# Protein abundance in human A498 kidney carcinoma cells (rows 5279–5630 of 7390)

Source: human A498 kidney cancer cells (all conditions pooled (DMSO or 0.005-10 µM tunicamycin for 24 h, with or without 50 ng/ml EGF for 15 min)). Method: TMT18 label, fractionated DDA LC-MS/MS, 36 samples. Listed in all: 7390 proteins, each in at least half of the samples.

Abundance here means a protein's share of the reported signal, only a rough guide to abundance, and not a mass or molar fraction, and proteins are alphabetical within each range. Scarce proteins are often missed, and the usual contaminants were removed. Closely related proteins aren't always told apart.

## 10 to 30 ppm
gene name	name
ABCB7	Iron-sulfur clusters transporter ABCB7, mitochondrial
ACTR8	Actin-related protein 8
ACYP1	Acylphosphatase-1
ADCY7	Adenylate cyclase type 7
AGAP1	Arf-GAP with GTPase, ANK repeat and PH domain-containing protein 1
AGFG2	Arf-GAP domain and FG repeat-containing protein 2
AGPAT2	1-acyl-sn-glycerol-3-phosphate acyltransferase beta
AIFM2	Ferroptosis suppressor protein 1
AK5	Adenylate kinase isoenzyme 5
ALG11	GDP-Man:Man(3)GlcNAc(2)-PP-Dol alpha-1,2-mannosyltransferase
ALG13	UDP-N-acetylglucosamine transferase subunit ALG13
AMFR	E3 ubiquitin-protein ligase AMFR
AMOT	Angiomotin
AP3M2	AP-3 complex subunit mu-2
APTX	Aprataxin
ATP6V0A2	V-type proton ATPase 116 kDa subunit a 2
ATXN7L3B	Ataxin-7-like protein 3B
AUH	Methylglutaconyl-CoA hydratase, mitochondrial
B3GAT3	Galactosylgalactosylxylosylprotein 3-beta-glucuronosyltransferase 3
B4GALT5	Beta-1,4-galactosyltransferase 5
B4GALT7	Beta-1,4-galactosyltransferase 7
BAG4	BAG family molecular chaperone regulator 4
BAP1	Ubiquitin carboxyl-terminal hydrolase BAP1
BCL2L1	Bcl-2-like protein 1
BCL7B/BCL7A	B-cell CLL/lymphoma 7 protein family member B
BCLAF3	BCLAF1 and THRAP3 family member 3
BLM	RecQ-like DNA helicase BLM
BLZF1	Golgin-45
BOLA3	BolA-like protein 3
BORCS5	BLOC-1-related complex subunit 5
BRD8	Bromodomain-containing protein 8
C19orf25	UPF0449 protein C19orf25
C1orf198	Uncharacterized protein C1orf198
C1orf52	UPF0690 protein C1orf52
C2CD2	C2 domain-containing protein 2
C7orf25	UPF0415 protein C7orf25
CAMLG	Guided entry of tail-anchored proteins factor CAMLG
CBLL1	E3 ubiquitin-protein ligase Hakai
CBX8	Chromobox protein homolog 8
CCN1	CCN family member 1
CDAN1	Codanin-1
CDC20	Cell division cycle protein 20 homolog
CDC25C	M-phase inducer phosphatase 3
CDC34	Ubiquitin-conjugating enzyme E2 R1
CDCA2	Cell division cycle-associated protein 2
CDK5RAP1	Mitochondrial tRNA methylthiotransferase CDK5RAP1
CENPI	Centromere protein I
CENPN	Centromere protein N
CETN3	Centrin-3
CFAP97	Cilia- and flagella-associated protein 97
CGAS	Cyclic GMP-AMP synthase
CHD8	Chromodomain-helicase-DNA-binding protein 8
CINP	Cyclin-dependent kinase 2-interacting protein
CLASP2	CLIP-associating protein 2
CLGN	Calmegin
CMC1	COX assembly mitochondrial protein homolog
CNOT11	CCR4-NOT transcription complex subunit 11
COMMD1	COMM domain-containing protein 1
COMMD2	COMM domain-containing protein 2
COX15	Heme A synthase COX15
COX19	Cytochrome c oxidase assembly protein COX19
CSTF2T	Cleavage stimulation factor subunit 2 tau variant
CUEDC1	CUE domain-containing protein 1
CYP51A1	Lanosterol 14-alpha demethylase
DAD1	Dolichyl-diphosphooligosaccharide--protein glycosyltransferase subunit DAD1
DCAF10	DDB1- and CUL4-associated factor 10
DDX60L	Probable ATP-dependent RNA helicase DDX60-like
DGKA	Diacylglycerol kinase alpha
DGKQ	Diacylglycerol kinase theta
DNAJB9	DnaJ homolog subfamily B member 9
DNMT3A	DNA (cytosine-5)-methyltransferase 3A
DPM3	Dolichol-phosphate mannosyltransferase subunit 3
DPY30	Protein dpy-30 homolog
DSTYK	Dual serine/threonine and tyrosine protein kinase
ECSIT	Evolutionarily conserved signaling intermediate in Toll pathway, mitochondrial
ECT2	Protein ECT2
EI24	Etoposide-induced protein 2.4 homolog
EIF1AD	Probable RNA-binding protein EIF1AD
EIF2AK3	Eukaryotic translation initiation factor 2-alpha kinase 3
EIF4EBP1	Eukaryotic translation initiation factor 4E-binding protein 1
EIF4EBP2	Eukaryotic translation initiation factor 4E-binding protein 2
EPHB4	Ephrin type-B receptor 4
ERCC6	DNA excision repair protein ERCC-6
FADD	FAS-associated death domain protein
FAM120C	Constitutive coactivator of PPAR-gamma-like protein 2
FARP2	FERM, ARHGEF and pleckstrin domain-containing protein 2
FBLN1	Fibulin-1
FBRS	Probable fibrosin-1
FBXL6	F-box/LRR-repeat protein 6
FBXO21	F-box only protein 21
FGD1	FYVE, RhoGEF and PH domain-containing protein 1
FGD6	FYVE, RhoGEF and PH domain-containing protein 6
FMNL3	Formin-like protein 3
FTL	Ferritin light chain
GAN	Gigaxonin
GATC	Glutamyl-tRNA(Gln) amidotransferase subunit C, mitochondrial
GFER	FAD-linked sulfhydryl oxidase ALR
GGA1	ADP-ribosylation factor-binding protein GGA1
GGNBP2	Gametogenetin-binding protein 2
GGT7	Glutathione hydrolase 7
GHR	Growth hormone receptor
GJA1	Gap junction alpha-1 protein
GLMN	Glomulin
GNPTG	N-acetylglucosamine-1-phosphotransferase subunit gamma
GON4L	GON-4-like protein
GPR89A/GPR89B	Golgi pH regulator A
GPRASP2	G-protein coupled receptor-associated sorting protein 2
GSK3A	Glycogen synthase kinase-3 alpha
GSKIP	GSK3B-interacting protein
H2AC21	Histone H2A type 2-B
HEATR6	HEAT repeat-containing protein 6
HECW1	E3 ubiquitin-protein ligase HECW1
HIKESHI	Protein Hikeshi
HIRA	Protein HIRA
HSD3B7	3 beta-hydroxysteroid dehydrogenase type 7
IFT122	Intraflagellar transport protein 122 homolog
IFT140	Intraflagellar transport protein 140 homolog
IFT22	Intraflagellar transport protein 22 homolog
IFT43	Intraflagellar transport protein 43 homolog
IFT80/TRIM59	Intraflagellar transport protein 80 homolog
INCENP	Inner centromere protein
INTS10	Integrator complex subunit 10
IRAK4	Interleukin-1 receptor-associated kinase 4
IRF2	Interferon regulatory factor 2
ITFG1	T-cell immunomodulatory protein
ITGB6	Integrin beta-6
ITPKC	Inositol-trisphosphate 3-kinase C
JAGN1	Protein jagunal homolog 1
JUND	Transcription factor JunD
KDM6A	Lysine-specific demethylase 6A
KIAA0930	Uncharacterized protein KIAA0930
KIAA1143	Uncharacterized protein KIAA1143
KIAA2013	Uncharacterized protein KIAA2013
KIF13A	Kinesin-like protein KIF13A
KLHL11	Kelch-like protein 11
KMT2A	Histone-lysine N-methyltransferase 2A
KMT2C	Histone-lysine N-methyltransferase 2C
KMT2D	Histone-lysine N-methyltransferase 2D
LAMA3	Laminin subunit alpha-3
LENG1	Leukocyte receptor cluster member 1
LPCAT3	Lysophospholipid acyltransferase 5
LRATD2	Protein LRATD2
LTBR	Tumor necrosis factor receptor superfamily member 3
LUC7L	Putative RNA-binding protein Luc7-like 1
MAN1A1	Mannosyl-oligosaccharide 1,2-alpha-mannosidase IA
MAPKAP1	Target of rapamycin complex 2 subunit MAPKAP1
MARS2	Methionine--tRNA ligase, mitochondrial
MAST2	Microtubule-associated serine/threonine-protein kinase 2
MAST3	Microtubule-associated serine/threonine-protein kinase 3
MBIP	MAP3K12-binding inhibitory protein 1
MDP1	Magnesium-dependent phosphatase 1
MEA1	Male-enhanced antigen 1
MED10	Mediator of RNA polymerase II transcription subunit 10
MED13	Mediator of RNA polymerase II transcription subunit 13
MED14	Mediator of RNA polymerase II transcription subunit 14
MED25	Mediator of RNA polymerase II transcription subunit 25
MED4	Mediator of RNA polymerase II transcription subunit 4
MFGE8	Lactadherin
MGAT2	Alpha-1,6-mannosyl-glycoprotein 2-beta-N-acetylglucosaminyltransferase
MIEF1	Mitochondrial dynamics protein MIEF1
MIGA1	Mitoguardin 1
MLX	Max-like protein X
MMGT1	ER membrane protein complex subunit 5
MNT	Max-binding protein MNT
MOCS2	Molybdopterin synthase catalytic subunit
MORF4L1	Mortality factor 4-like protein 1
MOSPD2	Motile sperm domain-containing protein 2
MRPL34	Large ribosomal subunit protein bL34m
MRPL42	Large ribosomal subunit protein mL42
MRPS14	Small ribosomal subunit protein uS14m
MSRB3	Methionine-R-sulfoxide reductase B3
MT-ND5	NADH-ubiquinone oxidoreductase chain 5
MTMR14	Phosphatidylinositol-3,5-bisphosphate 3-phosphatase MTMR14
MTRES1	Mitochondrial transcription rescue factor 1
NAA20	N-alpha-acetyltransferase 20
NCKAP5L	Nck-associated protein 5-like
NCOA3	Nuclear receptor coactivator 3
NCOA4	Nuclear receptor coactivator 4
NDOR1	NADPH-dependent diflavin oxidoreductase 1
NDUFB1	NADH dehydrogenase [ubiquinone] 1 beta subcomplex subunit 1
NEPRO	Nucleolus and neural progenitor protein
NFATC3	Nuclear factor of activated T-cells, cytoplasmic 3
NFRKB	Nuclear factor related to kappa-B-binding protein
NGLY1	Peptide-N(4)-(N-acetyl-beta-glucosaminyl)asparagine amidase
NHERF2	Na(+)/H(+) exchange regulatory cofactor NHE-RF2
NKAP	NF-kappa-B-activating protein
NOL4L	Nucleolar protein 4-like
NPHP3	Nephrocystin-3
NPR2	Atrial natriuretic peptide receptor 2
NRIP1	Nuclear receptor-interacting protein 1
NSMAF	Protein FAN
NTAN1	Protein N-terminal asparagine amidohydrolase
OBI1	ORC ubiquitin ligase 1
OGFOD3	2-oxoglutarate and iron-dependent oxygenase domain-containing protein 3
OSCP1	Protein OSCP1
OXLD1	Oxidoreductase-like domain-containing protein 1
P2RX4	P2X purinoceptor 4
PAGR1	PAXIP1-associated glutamate-rich protein 1
PCBD2	Pterin-4-alpha-carbinolamine dehydratase 2
PEX3	Peroxisomal biogenesis factor 3
PHACTR2	Phosphatase and actin regulator 2
PHYKPL	5-phosphohydroxy-L-lysine phospho-lyase
PIGU	GPI-anchor transamidase component PIGU
PIK3CA	Phosphatidylinositol 4,5-bisphosphate 3-kinase catalytic subunit alpha isoform
PKIA	cAMP-dependent protein kinase inhibitor alpha
PKNOX1/PKNOX2	Homeobox protein PKNOX1
PLA2G12A	Group XIIA secretory phospholipase A2
PLCH1	1-phosphatidylinositol 4,5-bisphosphate phosphodiesterase eta-1
PLEKHO2	Pleckstrin homology domain-containing family O member 2
PLSCR1	Phospholipid scramblase 1
PNKD	Probable thioesterase PNKD
PNPLA2	Patatin-like phospholipase domain-containing protein 2
POLG	DNA polymerase subunit gamma-1
POLR2K	DNA-directed RNA polymerases I, II, and III subunit RPABC4
POLRMT	DNA-directed RNA polymerase, mitochondrial
PPP4R3B	Serine/threonine-protein phosphatase 4 regulatory subunit 3B
PRIM2	DNA primase large subunit
PRKCZ	Protein kinase C zeta type
PRPF39	Pre-mRNA-processing factor 39
PTPMT1	Phosphatidylglycerophosphatase and protein-tyrosine phosphatase 1
R3HCC1	R3H and coiled-coil domain-containing protein 1
R3HDM4	R3H domain-containing protein 4
RAB3IL1	Guanine nucleotide exchange factor for Rab-3A
RAB8B	Ras-related protein Rab-8B
RALGAPA1	Ral GTPase-activating protein subunit alpha-1
RBL2	Retinoblastoma-like protein 2
RBM15B	Putative RNA-binding protein 15B
RCCD1	RCC1 domain-containing protein 1
RELB	Transcription factor RelB
REX1BD	Required for excision 1-B domain-containing protein
REXO1	RNA exonuclease 1 homolog
RFLNB	Refilin-B
RFX5	DNA-binding protein RFX5
RGP1	RAB6A-GEF complex partner protein 2
RHBDD2	Rhomboid domain-containing protein 2
RNASEH2C	Ribonuclease H2 subunit C
RPS6KA5	Ribosomal protein S6 kinase alpha-5
RRP36	Ribosomal RNA processing protein 36 homolog
RSPRY1	RING finger and SPRY domain-containing protein 1
RSRC2	Arginine/serine-rich coiled-coil protein 2
RTN3	Reticulon-3
SAT2	Thialysine N-epsilon-acetyltransferase
SEC14L1	SEC14-like protein 1
SECISBP2L	Selenocysteine insertion sequence-binding protein 2-like
SEPHS2	Selenide, water dikinase 2
SETD1A	Histone-lysine N-methyltransferase SETD1A
SFT2D3	Vesicle transport protein SFT2C
SLC25A15	Mitochondrial ornithine transporter 1
SLC25A32	Solute carrier family 25 member 32
SLC30A5	Proton-coupled zinc antiporter SLC30A5
SLC30A6	Zinc transporter 6
SLC39A14	Metal cation symporter ZIP14
SMAP1	Stromal membrane-associated protein 1
SMG7	Nonsense-mediated mRNA decay factor SMG7
SMIM20	Small integral membrane protein 20
SMYD4	Protein-lysine N-methyltransferase SMYD4
SNAPC4	snRNA-activating protein complex subunit 4
SNAPIN	SNARE-associated protein Snapin
SNX30	Sorting nexin-30
SORBS1	Sorbin and SH3 domain-containing protein 1
SOWAHC	Ankyrin repeat domain-containing protein SOWAHC
SOX9	Transcription factor SOX-9
SPATA18	Mitochondria-eating protein
SPHK1	Sphingosine kinase 1
SRD5A1	3-oxo-5-alpha-steroid 4-dehydrogenase 1
SRD5A3	Polyprenal reductase
SRR	Serine racemase
SSNA1	Microtubule nucleation factor SSNA1
SSU72	RNA polymerase II subunit A C-terminal domain phosphatase SSU72
STARD9	StAR-related lipid transfer protein 9
STIM2	Stromal interaction molecule 2
STK38L	Serine/threonine-protein kinase 38-like
STX18	Syntaxin-18
SUFU	Suppressor of fused homolog
SYNJ1	Synaptojanin-1
SYTL3	Synaptotagmin-like protein 3
TAF5L	TAF5-like RNA polymerase II p300/CBP-associated factor-associated factor 65 kDa subunit 5L
TAOK2	Serine/threonine-protein kinase TAO2
TAPT1	Transmembrane anterior posterior transformation protein 1 homolog
TARBP1	tRNA (guanosine(18)-2'-O)-methyltransferase TARBP1
TCF12	Transcription factor 12
TFAP4	Transcription factor AP-4
TFB1M	Dimethyladenosine transferase 1, mitochondrial
TGFB1	Transforming growth factor beta-1 proprotein
TGFBRAP1	Transforming growth factor-beta receptor-associated protein 1
THG1L	Probable tRNA(His) guanylyltransferase
THNSL1	Threonine synthase-like 1
TIMM10B	Mitochondrial import inner membrane translocase subunit Tim10 B
TIMM17A	Mitochondrial import inner membrane translocase subunit Tim17-A
TIMM8B	Mitochondrial import inner membrane translocase subunit Tim8 B
TMCC1	Transmembrane and coiled-coil domains protein 1
TMED1	Transmembrane emp24 domain-containing protein 1
TMEM104	Transmembrane protein 104
TMEM230	Transmembrane protein 230
TMEM59	Transmembrane protein 59
TMEM63B	Mechanosensitive cation channel TMEM63B
TMLHE	Trimethyllysine dioxygenase, mitochondrial
TMUB2	Transmembrane and ubiquitin-like domain-containing protein 2
TNFAIP8	Tumor necrosis factor alpha-induced protein 8
TNFRSF12A	Tumor necrosis factor receptor superfamily member 12A
TPBG	Trophoblast glycoprotein
TRIM11	E3 ubiquitin-protein ligase TRIM11
TRIM26	Tripartite motif-containing protein 26
TRIM65	E3 ubiquitin-protein ligase TRIM65
TRPC4/TRPC5	Short transient receptor potential channel 4
TSC22D2	TSC22 domain family protein 2
TSC22D3	TSC22 domain family protein 3
TTN	Titin
TUSC1	Tumor suppressor candidate gene 1 protein
TYK2	Non-receptor tyrosine-protein kinase TYK2
TYMS	Thymidylate synthase
TYRO3	Tyrosine-protein kinase receptor TYRO3
TYW1/TYW1B	S-adenosyl-L-methionine-dependent tRNA 4-demethylwyosine synthase TYW1
UBE2E2	Ubiquitin-conjugating enzyme E2 E2
UBE2F	NEDD8-conjugating enzyme UBE2F
UBE3B	Ubiquitin-protein ligase E3B
UBIAD1	UbiA prenyltransferase domain-containing protein 1
UCK2	Uridine-cytidine kinase 2
UHRF2	E3 ubiquitin-protein ligase UHRF2
UNC119	Protein unc-119 homolog A
UQCC1	Ubiquinol-cytochrome c reductase complex assembly factor 1
UVRAG	UV radiation resistance-associated gene protein
UVSSA	UV-stimulated scaffold protein A
VAMP4	Vesicle-associated membrane protein 4
VMA12	Vacuolar ATPase assembly protein VMA12
VPS37B	Vacuolar protein sorting-associated protein 37B
VRK2	Serine/threonine-protein kinase VRK2
VTI1A	Vesicle transport through interaction with t-SNAREs homolog 1A
WBP4	WW domain-binding protein 4
WDCP	WD repeat and coiled-coil-containing protein
WDR13	WD repeat-containing protein 13
WDR19	WD repeat-containing protein 19
WDR54	WD repeat-containing protein 54
WDR7	WD repeat-containing protein 7
WIPI1	WD repeat domain phosphoinositide-interacting protein 1
WNT7A	Protein Wnt-7a
WRAP53	Telomerase Cajal body protein 1
WRNIP1	ATPase WRNIP1
WWP2	NEDD4-like E3 ubiquitin-protein ligase WWP2
YBEY	Endoribonuclease YbeY
YIPF4	Protein YIPF4
ZBTB1	Zinc finger and BTB domain-containing protein 1
ZCCHC17	Zinc finger CCHC domain-containing protein 17
ZFP36L2	mRNA decay activator protein ZFP36L2
ZFYVE1	Zinc finger FYVE domain-containing protein 1
ZFYVE27	Protrudin
ZNF217	Zinc finger protein 217
ZNF275	Zinc finger protein 275
ZNF408	Zinc finger protein 408
ZNF593	Zinc finger protein 593
ZNF740	Zinc finger protein 740
ZNG1A/ZNG1B/ZNG1C/…	Zinc-regulated GTPase metalloprotein activator 1A